Title: Proline-rich transmembrane protein 4 (Prrt4) in Mus musculus

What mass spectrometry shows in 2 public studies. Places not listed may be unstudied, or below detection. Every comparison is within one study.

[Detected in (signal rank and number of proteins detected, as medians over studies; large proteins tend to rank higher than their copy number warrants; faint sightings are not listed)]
- cortical neurons — #4900 of 8600 (1 study)

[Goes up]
- postnatal day 15 vs day 10, in oocytes isolated from mouse ovaries: quantified only in P15 (n=6)

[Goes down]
- postnatal day 21 vs day 15, in oocytes isolated from mouse ovaries: quantified only in P15 (n=6)